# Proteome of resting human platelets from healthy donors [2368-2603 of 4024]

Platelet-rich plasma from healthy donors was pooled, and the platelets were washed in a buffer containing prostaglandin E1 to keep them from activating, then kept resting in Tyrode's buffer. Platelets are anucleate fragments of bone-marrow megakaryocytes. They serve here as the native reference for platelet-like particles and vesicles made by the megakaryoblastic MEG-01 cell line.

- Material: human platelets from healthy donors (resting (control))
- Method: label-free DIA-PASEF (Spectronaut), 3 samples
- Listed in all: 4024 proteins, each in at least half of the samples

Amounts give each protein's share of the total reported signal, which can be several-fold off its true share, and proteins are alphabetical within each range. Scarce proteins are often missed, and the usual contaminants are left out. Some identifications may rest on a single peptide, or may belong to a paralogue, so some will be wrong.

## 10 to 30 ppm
gene,name
AAMDC,Mth938 domain-containing protein
ABCC3,ATP-binding cassette sub-family C member 3
ABTB3,Ankyrin repeat- and BTB/POZ domain-containing protein 3
ACOT1,Acyl-coenzyme A thioesterase 1
AGAP2,"Arf-GAP with GTPase, ANK repeat and PH domain-containing protein 2"
AKT1S1,Proline-rich AKT1 substrate 1
ALG1,Chitobiosyldiphosphodolichol beta-mannosyltransferase
ALG2,"Alpha-1,3/1,6-mannosyltransferase ALG2"
AMDHD2,N-acetylglucosamine-6-phosphate deacetylase
ANKMY2,Ankyrin repeat and MYND domain-containing protein 2
AP1S1,AP-1 complex subunit sigma-1A
APAF1,Apoptotic protease-activating factor 1
APOBR,Apolipoprotein B receptor
ARFGAP1,ADP-ribosylation factor GTPase-activating protein 1
ARFGAP2,ADP-ribosylation factor GTPase-activating protein 2
ARHGAP23,Rho GTPase-activating protein 23
ARMH3,Armadillo-like helical domain-containing protein 3
ARMT1,Damage-control phosphatase ARMT1
ASPSCR1,Tether containing UBX domain for GLUT4
ATAD1,Outer mitochondrial transmembrane helix translocase
ATG5,Autophagy protein 5
ATL2,Atlastin-2
ATXN2L,Ataxin-2-like protein
AZGP1,Zinc-alpha-2-glycoprotein
BAD,Bcl2-associated agonist of cell death
BAG2,BAG family molecular chaperone regulator 2
BCR,Breakpoint cluster region protein
BSDC1,BSD domain-containing protein 1
C1GALT1C1,C1GALT1-specific chaperone 1
CAPN7,Calpain-7
CC2D1A,Coiled-coil and C2 domain-containing protein 1A
CCDC25,Coiled-coil domain-containing protein 25
CCDC9,Coiled-coil domain-containing protein 9
CCDC93,Coiled-coil domain-containing protein 93
CCM2,Cerebral cavernous malformations 2 protein
CCNYL1,Cyclin-Y-like protein 1
CD34,Hematopoietic progenitor cell antigen CD34
CD68,Macrosialin
CDKN1A,Cyclin-dependent kinase inhibitor 1
CELF2,CUGBP Elav-like family member 2
CEP131,Centrosomal protein of 131 kDa
CEP41,Centrosomal protein of 41 kDa
CERT1,Ceramide transfer protein
CLCC1,Chloride channel CLIC-like protein 1
CLIC6,Chloride intracellular channel protein 6
CLN6,Ceroid-lipofuscinosis neuronal protein 6
CNN1,Calponin-1
COG5,Conserved oligomeric Golgi complex subunit 5
COG6,Conserved oligomeric Golgi complex subunit 6
COX7A2L,"Cytochrome c oxidase subunit 7A2-like, mitochondrial"
CPNE2,Copine-2
CPOX,"Oxygen-dependent coproporphyrinogen-III oxidase, mitochondrial"
CRYZL1,Quinone oxidoreductase-like protein 1
CSNK1D,Casein kinase I isoform delta
CTIF,CBP80/20-dependent translation initiation factor
CUL5,Cullin-5
CXCL12,Stromal cell-derived factor 1
CYRIA,CYFIP-related Rac1 interactor A
DGKA,Diacylglycerol kinase alpha
DGKZ,Diacylglycerol kinase zeta
DGLUCY,"D-glutamate cyclase, mitochondrial"
DLG1,Disks large homolog 1
DNAJC5,DnaJ homolog subfamily C member 5
DPYD,Dihydropyrimidine dehydrogenase [NADP(+)]
ECM1,Extracellular matrix protein 1
EIF4H,Eukaryotic translation initiation factor 4H
EIF5B,Eukaryotic translation initiation factor 5B
ERLIN1,Erlin-1
ERMP1,Endoplasmic reticulum metallopeptidase 1
ERO1B,ERO1-like protein beta
FAM120B,Constitutive coactivator of peroxisome proliferator-activated receptor gamma
FBLN5,Fibulin-5
FBXL20,F-box/LRR-repeat protein 20
FECH,"Ferrochelatase, mitochondrial"
FHL2,Four and a half LIM domains protein 2
FKBP4,Peptidyl-prolyl cis-trans isomerase FKBP4
FNTA,Protein farnesyltransferase/geranylgeranyltransferase type-1 subunit alpha
FPGT,Fucose-1-phosphate guanylyltransferase
FRMD8,FERM domain-containing protein 8
FUCA1,Tissue alpha-L-fucosidase
G3BP2,Ras GTPase-activating protein-binding protein 2
GALNT2,Polypeptide N-acetylgalactosaminyltransferase 2
GCC1,GRIP and coiled-coil domain-containing protein 1
GCLC,Glutamate--cysteine ligase catalytic subunit
GCSAML,Germinal center-associated signaling and motility-like protein
GGA1,ADP-ribosylation factor-binding protein GGA1
GGACT,Gamma-glutamylaminecyclotransferase
GIPC1,PDZ domain-containing protein GIPC1
GMFB,Glia maturation factor beta
GNL1,Guanine nucleotide-binding protein-like 1
GOLGA7,Golgin subfamily A member 7
GRK6,G protein-coupled receptor kinase 6
GTDC1,tRNA-queuosine alpha-mannosyltransferase
HAS1,Hyaluronan synthase 1
HEATR5A,HEAT repeat-containing protein 5A
HEXA,Beta-hexosaminidase subunit alpha
HNRNPA3,Heterogeneous nuclear ribonucleoprotein A3
HNRNPF,Heterogeneous nuclear ribonucleoprotein F
HPS4,BLOC-3 complex member HPS4
HSP90AB3P,Putative heat shock protein HSP 90-beta-3
IAH1,Isoamyl acetate-hydrolyzing esterase 1 homolog
IDH3G,"Isocitrate dehydrogenase [NAD] subunit gamma, mitochondrial"
IGHD,Immunoglobulin heavy constant delta
IKBIP,Inhibitor of nuclear factor kappa-B kinase-interacting protein
IRGQ,Immunity-related GTPase family Q protein
IRS2,Insulin receptor substrate 2
JPT1,Jupiter microtubule associated homolog 1
KRAS,GTPase KRas
KRT19,"Keratin, type I cytoskeletal 19"
KYAT3,Kynurenine--oxoglutarate transaminase 3
LAMA5,Laminin subunit alpha-5
LGALS12,Galectin-12
LHFPL6,LHFPL tetraspan subfamily member 6 protein
LIPA,Lysosomal acid lipase/cholesteryl ester hydrolase
LOXL3,Lysyl oxidase homolog 3
LSM12,Protein LSM12
LSM2,U6 snRNA-associated Sm-like protein LSm2
MAP2K1,Dual specificity mitogen-activated protein kinase kinase 1
MBLAC2,Acyl-coenzyme A thioesterase MBLAC2
MFN2,Mitofusin-2
MICALL2,MICAL-like protein 2
MICU2,"Calcium uptake protein 2, mitochondrial"
MMS19,MMS19 nucleotide excision repair protein homolog
MOB3A,MOB kinase activator 3A
MRI1,Methylthioribose-1-phosphate isomerase
MRPL21,Large ribosomal subunit protein bL21m
MRPL38,Large ribosomal subunit protein mL38
MRPS34,Small ribosomal subunit protein mS34
MT-CO3,Cytochrome c oxidase subunit 3
MTX2,Metaxin-2
NACA,"Nascent polypeptide-associated complex subunit alpha, muscle-specific form"
NDUFS8,"NADH dehydrogenase [ubiquinone] iron-sulfur protein 8, mitochondrial"
NECTIN2,Nectin-2
NEDD4,E3 ubiquitin-protein ligase NEDD4
NEDD4L,E3 ubiquitin-protein ligase NEDD4-like
NGLY1,Peptide-N(4)-(N-acetyl-beta-glucosaminyl)asparagine amidase
NOMO2,BOS complex subunit NOMO2
NQO2,Ribosyldihydronicotinamide dehydrogenase [quinone]
NT5C2,Cytosolic purine 5'-nucleotidase
NUBP1,Cytosolic Fe-S cluster assembly factor NUBP1
NUDCD2,NudC domain-containing protein 2
NUDT2,Bis(5'-nucleosyl)-tetraphosphatase [asymmetrical]
OAS3,2'-5'-oligoadenylate synthase 3
OSTC,Oligosaccharyltransferase complex subunit OSTC
PANK4,4'-phosphopantetheine phosphatase
PARP14,Protein mono-ADP-ribosyltransferase PARP14
PDGFC,Platelet-derived growth factor C
PDGFD,Platelet-derived growth factor D
PDPK1,3-phosphoinositide-dependent protein kinase 1
PEDS1,Plasmanylethanolamine desaturase 1
PEF1,Peflin
PHKA2,"Phosphorylase b kinase regulatory subunit alpha, liver isoform"
PIK3R4,Phosphoinositide 3-kinase regulatory subunit 4
PLEKHO1,Pleckstrin homology domain-containing family O member 1
PLGRKT,Plasminogen receptor (KT)
POGLUT1,Protein O-glucosyltransferase 1
PON2,Serum paraoxonase/arylesterase 2
PPIH,Peptidyl-prolyl cis-trans isomerase H
PPME1,Protein phosphatase methylesterase 1
PPOX,Protoporphyrinogen oxidase
PPP1R2,Protein phosphatase inhibitor 2
PPP1R21,Protein phosphatase 1 regulatory subunit 21
PSAP,Prosaposin
PTBP3,Polypyrimidine tract-binding protein 3
RAB12,Ras-related protein Rab-12
RAB22A,Ras-related protein Rab-22A
RABGGTB,Geranylgeranyl transferase type-2 subunit beta
RABL3,Rab-like protein 3
RANBP9,Ran-binding protein 9
RDH13,Retinol dehydrogenase 13
RHBDF2,Inactive rhomboid protein 2
RHOF,Rho-related GTP-binding protein RhoF
RHOT2,Mitochondrial Rho GTPase 2
RMDN3,Regulator of microtubule dynamics protein 3
RNASEL,2-5A-dependent ribonuclease
RNF213,E3 ubiquitin-protein ligase RNF213
RPLP1,Large ribosomal subunit protein P1
RPS15A,Small ribosomal subunit protein uS8
RRAGA,Ras-related GTP-binding protein A
RRAGC,Ras-related GTP-binding protein C
SARS2,"Serine--tRNA ligase, mitochondrial"
SEMA4D,Semaphorin-4D
SERINC3,Serine incorporator 3
SF3B2,Splicing factor 3B subunit 2
SGTB,Small glutamine-rich tetratricopeptide repeat-containing protein beta
SH3KBP1,SH3 domain-containing kinase-binding protein 1
SHPK,Sedoheptulokinase
SLC22A4,Solute carrier family 22 member 4
SLC30A1,Proton-coupled zinc antiporter SLC30A1
SLC30A6,Zinc transporter 6
SLC35D3,Solute carrier family 35 member D3
SLC37A1,Glucose-6-phosphate exchanger SLC37A1
SLC3A2,Amino acid transporter heavy chain SLC3A2
SLC6A6,Sodium- and chloride-dependent taurine transporter
SOS1,Son of sevenless homolog 1
SPRYD7,SPRY domain-containing protein 7
SRPRA,Signal recognition particle receptor subunit alpha
STAM2,Signal transducing adapter molecule 2
STRIP1,Striatin-interacting protein 1
STX8,Syntaxin-8
SUMO2,Small ubiquitin-related modifier 2
TACC3,Transforming acidic coiled-coil-containing protein 3
TBC1D17,TBC1 domain family member 17
TBC1D20,TBC1 domain family member 20
TBK1,Serine/threonine-protein kinase TBK1
TFCP2,Alpha-globin transcription factor CP2
TFPI,Tissue factor pathway inhibitor
TIMP1,Metalloproteinase inhibitor 1
TMCO1,Calcium load-activated calcium channel
TMEM126A,Transmembrane protein 126A
TMEM164,Transmembrane protein 164
TMEM205,Transmembrane protein 205
TMEM41A,Transmembrane protein 41A
TMEM63B,Mechanosensitive cation channel TMEM63B
TMEM70,"Transmembrane protein 70, mitochondrial"
TOMM40L,Mitochondrial import receptor subunit TOM40B
TOR1AIP2,Torsin-1A-interacting protein 2
TPMT,Thiopurine S-methyltransferase
TRAFD1,TRAF-type zinc finger domain-containing protein 1
TRAPPC4,Trafficking protein particle complex subunit 4
TRAPPC5,Trafficking protein particle complex subunit 5
TRAPPC8,Trafficking protein particle complex subunit 8
TRIP6,Thyroid receptor-interacting protein 6
TTN,Titin
UACA,Uveal autoantigen with coiled-coil domains and ankyrin repeats
UBE4A,Ubiquitin conjugation factor E4 A
UBE4B,Ubiquitin conjugation factor E4 B
UBR3,E3 ubiquitin-protein ligase UBR3
UCHL5,Ubiquitin carboxyl-terminal hydrolase isozyme L5
USP8,Ubiquitin carboxyl-terminal hydrolase 8
VPS11,Vacuolar protein sorting-associated protein 11 homolog
VPS26A,Vacuolar protein sorting-associated protein 26A
VPS35L,VPS35 endosomal protein-sorting factor-like
VPS39,Vam6/Vps39-like protein
WASHC2A,WASH complex subunit 2A
XRN1,5'-3' exoribonuclease 1